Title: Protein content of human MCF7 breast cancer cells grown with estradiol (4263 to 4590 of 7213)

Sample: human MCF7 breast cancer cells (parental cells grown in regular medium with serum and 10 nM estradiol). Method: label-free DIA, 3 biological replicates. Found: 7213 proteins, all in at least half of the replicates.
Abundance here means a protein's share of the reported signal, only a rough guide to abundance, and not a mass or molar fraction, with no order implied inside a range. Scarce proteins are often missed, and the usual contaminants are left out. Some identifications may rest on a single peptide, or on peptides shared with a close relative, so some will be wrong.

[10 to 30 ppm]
Gene	Protein id	Protein name
ABCC1	P33527	Multidrug resistance-associated protein 1
ABCD1	P33897	ATP-binding cassette sub-family D member 1
ACAD10	Q6JQN1	Acyl-CoA dehydrogenase family member 10
ADD1	P35611	Alpha-adducin
AGPAT5	Q9NUQ2	1-acyl-sn-glycerol-3-phosphate acyltransferase epsilon
AGRN	O00468	Agrin
AKAP13	Q12802	A-kinase anchor protein 13
ALDH16A1	Q8IZ83	Aldehyde dehydrogenase family 16 member A1
ALG13	Q9NP73	UDP-N-acetylglucosamine transferase subunit ALG13
ALKBH4	Q9NXW9	Alpha-ketoglutarate-dependent dioxygenase alkB homolog 4
ANAPC2	Q9UJX6	Anaphase-promoting complex subunit 2
ANAPC5	Q9UJX4	Anaphase-promoting complex subunit 5
ANKRD50	Q9ULJ7	Ankyrin repeat domain-containing protein 50
ANKRD52	Q8NB46	Serine/threonine-protein phosphatase 6 regulatory ankyrin repeat subunit C
ANKS1A	Q92625	Ankyrin repeat and SAM domain-containing protein 1A
AP1S2	P56377	AP-1 complex subunit sigma-2
AP5Z1	O43299	AP-5 complex subunit zeta-1
APLP2	Q06481	Amyloid beta precursor like protein 2
APTX	Q7Z2E3	Aprataxin
ARID2	Q68CP9	AT-rich interactive domain-containing protein 2
ARID3A	Q99856	AT-rich interactive domain-containing protein 3A
ARL6IP6	Q8N6S5	ADP-ribosylation factor-like protein 6-interacting protein 6
ARRB1	P49407	Beta-arrestin-1
ARRB2	P32121	Beta-arrestin-2
ASRGL1	Q7L266	Isoaspartyl peptidase/L-asparaginase
ATE1	F5GXE4	Arginyl-tRNA--protein transferase 1
ATG101	Q9BSB4	Autophagy-related protein 101
ATP2B4	P23634	Plasma membrane calcium-transporting ATPase 4
ATP2C1	P98194	Calcium-transporting ATPase type 2C member 1
ATP6V0A2	Q9Y487	V-type proton ATPase 116 kDa subunit a 2
B3GLCT	Q6Y288	Beta-1,3-glucosyltransferase
BAK1	Q16611	Bcl-2 homologous antagonist/killer
BCL2L13	Q9BXK5	Bcl-2-like protein 13
BCL9L	Q86UU0	B-cell CLL/lymphoma 9-like protein
BCR	P11274	Breakpoint cluster region protein
BECN1	Q14457	Beclin-1
BGN	P21810	Biglycan
BLOC1S4	Q9NUP1	Biogenesis of lysosome-related organelles complex 1 subunit 4
C17orf75	Q9HAS0	Protein Njmu-R1
C1orf198	Q9H425	Uncharacterized protein C1orf198
C1orf226	A1L170	Uncharacterized protein C1orf226
C9orf78	Q9NZ63	Splicing factor C9orf78
CAMSAP2	Q08AD1	Calmodulin-regulated spectrin-associated protein 2
CBX2	Q14781	Chromobox protein homolog 2
CCDC51	Q96ER9	Mitochondrial potassium channel
CCND1	P24385	G1/S-specific cyclin-D1
CD109	Q6YHK3	CD109 antigen
CDC42EP5	Q6NZY7	Cdc42 effector protein 5
CDCA3	Q99618	Cell division cycle-associated protein 3
CDK11A	Q9UQ88	Cyclin-dependent kinase 11A
CDK19	Q9BWU1	Cyclin-dependent kinase 19
CDKAL1	Q5VV42	Threonylcarbamoyladenosine tRNA methylthiotransferase
CEP41	Q9BYV8	Centrosomal protein of 41 kDa
CEP55	Q53EZ4	Centrosomal protein of 55 kDa
CEP97	Q8IW35	Centrosomal protein of 97 kDa
CHCHD10	Q8WYQ3	Coiled-coil-helix-coiled-coil-helix domain-containing protein 10, mitochondrial
CHCHD7	Q9BUK0	Coiled-coil-helix-coiled-coil-helix domain-containing protein 7
CIC	I3L2J0	Protein capicua homolog
CIZ1	Q9ULV3	Cip1-interacting zinc finger protein
CLCN5	P51795	H(+)/Cl(-) exchange transporter 5
CLCN7	P51798	H(+)/Cl(-) exchange transporter 7
CLN5	O75503	Bis(monoacylglycero)phosphate synthase CLN5
CLTA	P09496	Clathrin light chain A
CNOT11	Q9UKZ1	CCR4-NOT transcription complex subunit 11
COQ9	O75208	Ubiquinone biosynthesis protein COQ9, mitochondrial
CRBN	Q96SW2	Protein cereblon
CRCP	O75575	DNA-directed RNA polymerase III subunit RPC9
CREB1	P16220	Cyclic AMP-responsive element-binding protein 1
CRYL1	Q9Y2S2	Lambda-crystallin homolog
CSTF2T	Q9H0L4	Cleavage stimulation factor subunit 2 tau variant
CTU1	Q7Z7A3	Cytoplasmic tRNA 2-thiolation protein 1
CUEDC1	Q9NWM3	CUE domain-containing protein 1
CYP1B1	Q16678	Cytochrome P450 1B1
DGKE	P52429	Diacylglycerol kinase epsilon
DHX33	Q9H6R0	ATP-dependent RNA helicase DHX33
DLG3	Q92796	Disks large homolog 3
DNAJC21	Q5F1R6	DnaJ homolog subfamily C member 21
DNASE1L2	Q92874	Deoxyribonuclease-1-like 2
DNLZ	Q5SXM8	DNL-type zinc finger protein
DNMT3A	Q9Y6K1	DNA (cytosine-5)-methyltransferase 3A
DTNBP1	Q96EV8	Dysbindin
DYM	Q7RTS9	Dymeclin
ECE1	P42892	Endothelin-converting enzyme 1
EDEM3	Q9BZQ6	ER degradation-enhancing alpha-mannosidase-like protein 3
EGLN1	Q9GZT9	Egl nine homolog 1
EI24	O14681	Etoposide-induced protein 2.4 homolog
EIPR1	Q53HC9	EARP and GARP complex-interacting protein 1
ELOVL1	Q9BW60	Very long chain fatty acid elongase 1
EMSY	Q7Z589	BRCA2-interacting transcriptional repressor EMSY
ERI1	Q8IV48	3'-5' exoribonuclease 1
ETFDH	Q16134	Electron transfer flavoprotein-ubiquinone oxidoreductase, mitochondrial
FABP3	P05413	Fatty acid-binding protein, heart
FAIM	Q9NVQ4	Fas apoptotic inhibitory molecule 1
FAM234A	Q9H0X4	Protein FAM234A
FARS2	O95363	Phenylalanine--tRNA ligase, mitochondrial
FGFR4	P22455	Fibroblast growth factor receptor 4
FIBP	O43427	Acidic fibroblast growth factor intracellular-binding protein
FNBP1L	Q5T0N5	Formin-binding protein 1-like
FTSJ1	Q9UET6	tRNA (cytidine(32)/guanosine(34)-2'-O)-methyltransferase
FYCO1	Q9BQS8	FYVE and coiled-coil domain-containing protein 1
GALC	P54803	Galactocerebrosidase
GEMIN7	Q9H840	Gem-associated protein 7
GEMIN8	Q9NWZ8	Gem-associated protein 8
GGA2	Q9UJY4	ADP-ribosylation factor-binding protein GGA2
GNG10	P50151	Guanine nucleotide-binding protein G(I)/G(S)/G(O) subunit gamma-10
GOLM1	Q8NBJ4	Golgi membrane protein 1
GPT2	Q8TD30	Alanine aminotransferase 2
GTF2A2	P52657	Transcription initiation factor IIA subunit 2
GULP1	Q9UBP9	PTB domain-containing engulfment adapter protein 1
HABP4	Q5JVS0	Intracellular hyaluronan-binding protein 4
HINT3	Q9NQE9	Adenosine 5'-monophosphoramidase HINT3
HMG20B	Q9P0W2	SWI/SNF-related matrix-associated actin-dependent regulator of chromatin subfamily E member 1-related
HMGA1	P17096	High mobility group protein HMG-I/HMG-Y
HPS6	Q86YV9	BLOC-2 complex member HPS6
HSPA13	P48723	Heat shock 70 kDa protein 13
HYPK	Q9NX55	Huntingtin-interacting protein K
IFIT5	Q13325	Interferon-induced protein with tetratricopeptide repeats 5
IFRD2	Q12894	Interferon-related developmental regulator 2
IGSF8	Q969P0	Immunoglobulin superfamily member 8
ILRUN	Q9H6K1	Protein ILRUN
IMPA2	O14732	Inositol monophosphatase 2
IQSEC1	Q6DN90	IQ motif and SEC7 domain-containing protein 1
IRX2	Q9BZI1	Iroquois-class homeodomain protein IRX-2
ITGB5	P18084	Integrin beta-5
ITSN2	Q9NZM3	Intersectin-2
KCT2	Q8NC54	Keratinocyte-associated transmembrane protein 2
KCTD1	Q719H9	BTB/POZ domain-containing protein KCTD1
KCTD15	Q96SI1	BTB/POZ domain-containing protein KCTD15
KDSR	Q06136	3-ketodihydrosphingosine reductase
KEAP1	Q14145	Kelch-like ECH-associated protein 1
KIAA0319L	Q8IZA0	Dyslexia-associated protein KIAA0319-like protein
KIAA1191	Q96A73	Putative monooxygenase p33MONOX
KIF1A	Q12756	Kinesin-like protein KIF1A
KIF20A	O95235	Kinesin-like protein KIF20A
KIF3A	Q9Y496	Kinesin-like protein KIF3A
LAGE3	Q14657	EKC/KEOPS complex subunit LAGE3
LIMD1	Q9UGP4	LIM domain-containing protein 1
LONP2	Q86WA8	Lon protease homolog 2, peroxisomal
LONRF2	Q1L5Z9	LON peptidase N-terminal domain and RING finger protein 2
LRRC20	Q8TCA0	Leucine-rich repeat-containing protein 20
MACF1	H3BPE1	Microtubule-actin cross-linking factor 1, isoforms 1/2/3/5
MACO1	Q8N5G2	Macoilin
MAEA	Q7L5Y9	E3 ubiquitin-protein transferase MAEA
MAGI3	Q5TCQ9	Membrane-associated guanylate kinase, WW and PDZ domain-containing protein 3
MAN1A2	O60476	Mannosyl-oligosaccharide 1,2-alpha-mannosidase IB
MAP2K7	O14733	Dual specificity mitogen-activated protein kinase kinase 7
MAPDA	Q6DHV7	N6-Methyl-AMP deaminase
MCU	Q8NE86	Calcium uniporter protein, mitochondrial
MECR	Q9BV79	Enoyl-[acyl-carrier-protein] reductase, mitochondrial
MED20	Q9H944	Mediator of RNA polymerase II transcription subunit 20
METTL16	Q86W50	RNA N(6)-adenosine-methyltransferase METTL16
METTL5	Q9NRN9	rRNA N(6)-adenosine-methyltransferase METTL5
MICOS13	Q5XKP0	MICOS complex subunit MIC13
MICU2	Q8IYU8	Calcium uptake protein 2, mitochondrial
MMP21	Q8N119	Matrix metalloproteinase-21
MREG	Q8N565	Melanoregulin
MRM1	Q6IN84	rRNA methyltransferase 1, mitochondrial
MRPL42	Q9Y6G3	Large ribosomal subunit protein mL42
MT-ND5	P03915	NADH-ubiquinone oxidoreductase chain 5
MTR	Q99707	Methionine synthase
MTSS2	Q765P7	Protein MTSS 2
MYO18A	Q92614	Unconventional myosin-XVIIIa
NCAM2	O15394	Neural cell adhesion molecule 2
NCEH1	Q6PIU2	Neutral cholesterol ester hydrolase 1
NCOR2	Q9Y618	Nuclear receptor corepressor 2
NDE1	Q9NXR1	Nuclear distribution protein nudE homolog 1
NDFIP1	Q9BT67	NEDD4 family-interacting protein 1
NECTIN4	Q96NY8	Nectin-4
NEDD1	Q8NHV4	Protein NEDD1
NFIC	P08651	Nuclear factor 1 C-type
NT5C	Q8TCD5	5'(3')-deoxyribonucleotidase, cytosolic type
NT5C3B	Q969T7	7-methylguanosine phosphate-specific 5'-nucleotidase
NUDT10/NUDT11	Q8NFP7	Diphosphoinositol polyphosphate phosphohydrolase 3-alpha
ORC3	Q9UBD5	Origin recognition complex subunit 3
ORC4	O43929	Origin recognition complex subunit 4
OTUD4	Q01804	OTU domain-containing protein 4
P3H4	Q92791	Endoplasmic reticulum protein SC65
PARP14	Q460N5	Protein mono-ADP-ribosyltransferase PARP14
PARVA	Q9NVD7	Alpha-parvin
PATJ	Q8NI35	InaD-like protein
PATL1	Q86TB9	Protein PAT1 homolog 1
PCIF1	Q9H4Z3	mRNA (2'-O-methyladenosine-N(6)-)-methyltransferase
PET100	P0DJ07	Protein PET100 homolog, mitochondrial
PI4KB	Q9UBF8	Phosphatidylinositol 4-kinase beta
PIAS4	Q8N2W9	E3 SUMO-protein ligase PIAS4
PLA2G15	Q8NCC3	Lysosomal phospholipase A and acyltransferase
PLCB1	Q9NQ66	1-phosphatidylinositol 4,5-bisphosphate phosphodiesterase beta-1
PLXNB2	O15031	Plexin-B2
PNKD	Q8N490	Probable thioesterase PNKD
POLE	Q07864	DNA polymerase epsilon catalytic subunit A
POLR3B	Q9NW08	DNA-directed RNA polymerase III subunit RPC2
POU2F1	P14859	POU domain, class 2, transcription factor 1
PPM1H	Q9ULR3	Protein phosphatase 1H
PPP1R11	O60927	E3 ubiquitin-protein ligase PPP1R11
PPP2R1B	P30154	Serine/threonine-protein phosphatase 2A 65 kDa regulatory subunit A beta isoform
PPP4R3B	Q5MIZ7	Serine/threonine-protein phosphatase 4 regulatory subunit 3B
PRMT7	Q9NVM4	Protein arginine N-methyltransferase 7
PRPF18	Q99633	Pre-mRNA-splicing factor 18
PRR36	Q9H6K5	Proline-rich protein 36
PSEN1	P49768	Presenilin-1
PVR	P15151	Poliovirus receptor
QKI	Q96PU8	KH domain-containing RNA-binding protein QKI
RAB23	Q9ULC3	Ras-related protein Rab-23
RAB29	O14966	Ras-related protein Rab-7L1
RABEPK	Q7Z6M1	Rab9 effector protein with kelch motifs
RABGEF1	Q9UJ41	Rab5 GDP/GTP exchange factor
RAC3	P60763	Ras-related C3 botulinum toxin substrate 3
RANBP10	Q6VN20	Ran-binding protein 10
RAPH1	Q70E73	Ras-associated and pleckstrin homology domains-containing protein 1
RBBP6	Q7Z6E9	E3 ubiquitin-protein ligase RBBP6
RBBP8	Q99708	DNA endonuclease RBBP8
RBM23	Q86U06	Probable RNA-binding protein 23
RBM4B	Q9BQ04	RNA-binding protein 4B
RCC1L	Q96I51	RCC1-like G exchanging factor-like protein
RECQL4	O94761	ATP-dependent DNA helicase Q4
REEP4	Q9H6H4	Receptor expression-enhancing protein 4
RETSAT	Q6NUM9	All-trans-retinol 13,14-reductase
REXO4	Q9GZR2	RNA exonuclease 4
RFX5	P48382	DNA-binding protein RFX5
RHOG	P84095	Rho-related GTP-binding protein RhoG
RIOX2	Q8IUF8	Ribosomal oxygenase 2
RNF31	Q96EP0	E3 ubiquitin-protein ligase RNF31
ROCK1	Q13464	Rho-associated protein kinase 1
RP2	O75695	Protein XRP2
RP9	Q8TA86	Retinitis pigmentosa 9 protein
RPAP1	Q9BWH6	RNA polymerase II-associated protein 1
RPLP2	P05387	Large ribosomal subunit protein P2
RSL24D1	Q9UHA3	Probable ribosome biogenesis protein RLP24
RSRC1	Q96IZ7	Serine/Arginine-related protein 53
RTN4IP1	Q8WWV3	NAD(P)H oxidoreductase RTN4IP1, mitochondrial
RXRB	P28702	Retinoic acid receptor RXR-beta
SAP30	O75446	Histone deacetylase complex subunit SAP30
SCML2	Q9UQR0	Sex comb on midleg-like protein 2
SCPEP1	Q9HB40	Retinoid-inducible serine carboxypeptidase
SCRN2	Q96FV2	Secernin-2
SENP8	Q96LD8	Sentrin-specific protease 8
SERPINF1	P36955	Pigment epithelium-derived factor
SFSWAP	Q12872	Splicing factor, suppressor of white-apricot homolog
SFT2D1	Q8WV19	Vesicle transport protein SFT2A
SFT2D2	O95562	Vesicle transport protein SFT2B
SHOC2	Q9UQ13	Leucine-rich repeat protein SHOC-2
SIRT1	Q96EB6	NAD-dependent protein deacetylase sirtuin-1
SIX4	Q9UIU6	Homeobox protein SIX4
SKIC3	Q6PGP7	Superkiller complex protein 3
SLC11A2	P49281	Natural resistance-associated macrophage protein 2
SLC12A9	Q9BXP2	Solute carrier family 12 member 9
SLC25A10	F6RGN5	Mitochondrial dicarboxylate carrier
SLC35B1	P78383	Solute carrier family 35 member B1
SMAD3	P84022	Mothers against decapentaplegic homolog 3
SMAD5	Q99717	Mothers against decapentaplegic homolog 5
SMARCD1	Q96GM5	SWI/SNF-related matrix-associated actin-dependent regulator of chromatin subfamily D member 1
SMG9	Q9H0W8	Nonsense-mediated mRNA decay factor SMG9
SMYD3	Q9H7B4	Histone-lysine N-methyltransferase SMYD3
SNX30	Q5VWJ9	Sorting nexin-30
SPATA33	Q96N06	Spermatogenesis-associated protein 33
SPATS2	Q86XZ4	Spermatogenesis-associated serine-rich protein 2
SPDEF	O95238	SAM pointed domain-containing Ets transcription factor
SPPL2A	Q8TCT8	Signal peptide peptidase-like 2A
SQLE	Q14534	Squalene monooxygenase
SRFBP1	Q8NEF9	Serum response factor-binding protein 1
STEEP1	Q9H5V9	STING ER exit protein
STK38L	Q9Y2H1	Serine/threonine-protein kinase 38-like
STXBP1	P61764	Syntaxin-binding protein 1
SUDS3	Q9H7L9	Sin3 histone deacetylase corepressor complex component SDS3
SUZ12	Q15022	Polycomb protein SUZ12
SWAP70	Q9UH65	Switch-associated protein 70
SYF2	O95926	Pre-mRNA-splicing factor SYF2
SYNPO2	Q9UMS6	Synaptopodin-2
TADA2B	Q86TJ2	Transcriptional adapter 2-beta
TAF12	Q16514	Transcription initiation factor TFIID subunit 12
TAF5	Q15542	Transcription initiation factor TFIID subunit 5
TARS3	A2RTX5	Threonine--tRNA ligase 2, cytoplasmic
TASOR	Q9UK61	Protein TASOR
TBC1D17	Q9HA65	TBC1 domain family member 17
TCIRG1	Q13488	V-type proton ATPase 116 kDa subunit a 3
TDG	Q13569	G/T mismatch-specific thymine DNA glycosylase
TGS1	Q96RS0	Trimethylguanosine synthase
THBS1	P07996	Thrombospondin-1
TIMMDC1	Q9NPL8	Complex I assembly factor TIMMDC1, mitochondrial
TMEM106B	Q9NUM4	Transmembrane protein 106B
TMEM223	A0PJW6	Transmembrane protein 223
TMEM65	Q6PI78	Transmembrane protein 65
TMT1B	Q6UX53	Thiol S-methyltransferase TMT1B
TP53I11	O14683	Tumor protein p53-inducible protein 11
TPM3	J3KN67	Tropomyosin alpha-3 chain
TRAPPC12	Q8WVT3	Trafficking protein particle complex subunit 12
TRAPPC6B	Q86SZ2	Trafficking protein particle complex subunit 6B
TRIM37	O94972	E3 ubiquitin-protein ligase TRIM37
TRIM56	Q9BRZ2	E3 ubiquitin-protein ligase TRIM56
TRMT2A	Q8IZ69	tRNA (uracil-5-)-methyltransferase homolog A
TRUB2	O95900	Pseudouridylate synthase TRUB2, mitochondrial
TSPAN15	O95858	Tetraspanin-15
TSPO	P30536	Translocator protein
TSPYL2	Q9H2G4	Testis-specific Y-encoded-like protein 2
TTF2	Q9UNY4	Transcription termination factor 2
TUBB8	Q3ZCM7	Tubulin beta-8 chain
TXNDC12	O95881	Thioredoxin domain-containing protein 12
UBB	B4DV12	Polyubiquitin-B
ULK3	Q6PHR2	Serine/threonine-protein kinase ULK3
URB1	O60287	Nucleolar pre-ribosomal-associated protein 1
USE1	Q9NZ43	Vesicle transport protein USE1
USP19	O94966	Ubiquitin carboxyl-terminal hydrolase 19
USP22	Q9UPT9	Ubiquitin carboxyl-terminal hydrolase 22
USP24	Q9UPU5	Ubiquitin carboxyl-terminal hydrolase 24
VMA12	Q8N511	Vacuolar ATPase assembly protein VMA12
VPS13A	Q96RL7	Intermembrane lipid transfer protein VPS13A
VPS41	P49754	Vacuolar protein sorting-associated protein 41 homolog
WAC	Q9BTA9	WW domain-containing adapter protein with coiled-coil
WARS2	Q9UGM6	Tryptophan--tRNA ligase, mitochondrial
WDFY1	Q8IWB7	WD repeat and FYVE domain-containing protein 1
WDR13	Q9H1Z4	WD repeat-containing protein 13
WDR45B	Q5MNZ6	WD repeat domain phosphoinositide-interacting protein 3
WIZ	M0QXA7	Protein Wiz
WWP2	O00308	NEDD4-like E3 ubiquitin-protein ligase WWP2
XRN1	Q8IZH2	5'-3' exoribonuclease 1
ZC3HAV1L	Q96H79	Zinc finger CCCH-type antiviral protein 1-like
ZDHHC13	Q8IUH4	Palmitoyltransferase ZDHHC13
ZDHHC20	Q5W0Z9	Palmitoyltransferase ZDHHC20
ZFTRAF1	P0DTL6	Zinc finger TRAF-type-containing protein 1
ZGPAT	Q8N5A5	Zinc finger CCCH-type with G patch domain-containing protein
ZHX1	Q9UKY1	Zinc fingers and homeoboxes protein 1
ZMAT2	Q96NC0	Zinc finger matrin-type protein 2
ZNF148	Q9UQR1	Zinc finger protein 148
ZNF439	Q8NDP4	Zinc finger protein 439
ZNF609	O15014	Zinc finger protein 609
ZNF668	Q96K58	Zinc finger protein 668
ZNF800	Q2TB10	Zinc finger protein 800
ZNHIT3	Q15649	Zinc finger HIT domain-containing protein 3